== EKC/KEOPS complex subunit PCC1 (PCC1), Saccharomyces cerevisiae ==

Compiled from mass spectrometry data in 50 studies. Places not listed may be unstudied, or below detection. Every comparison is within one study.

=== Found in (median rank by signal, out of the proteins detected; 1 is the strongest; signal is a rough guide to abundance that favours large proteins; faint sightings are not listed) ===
• colonies [no. 1200 of 2500 (1 study)]
• cultured cells [no. 1600 of 3500 (48 studies, middle half 1100 to 1900)]

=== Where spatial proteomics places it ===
• nucleus [yeast cells]

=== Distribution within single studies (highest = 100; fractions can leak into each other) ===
• fractions of cultured cells: 50 kDa filter retentate 100, 30 kDa filter retentate 61, 100 kDa filter retentate 45
• fractions of cultured cells: cytosol 100, 3,000 g pellet 26, 1,000 g pellet 25, 12,000 g pellet 19, down to 78,000 g pellet 13

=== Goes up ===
• whi2 deletion vs wild type — Saccharomyces cerevisiae P1 strain colonies grown 4 days on GMA medium — 1.7-fold (n=3)
• psr1 psr2 double deletion vs wild type — Saccharomyces cerevisiae P1 strain colonies grown 4 days on GMA medium — 1.9-fold (n=3)
• NatB catalytic subunit (naa20) knockout vs wild type, both in synthetic complete medium at 30 °C — BY4741 yeast cells — 1.6-fold (n=4)
• desiccated and rehydrated soluble fraction vs total lysate — clarified lysate of Saccharomyces cerevisiae BY4742 cells from log-phase culture — 1.8-fold (n=3)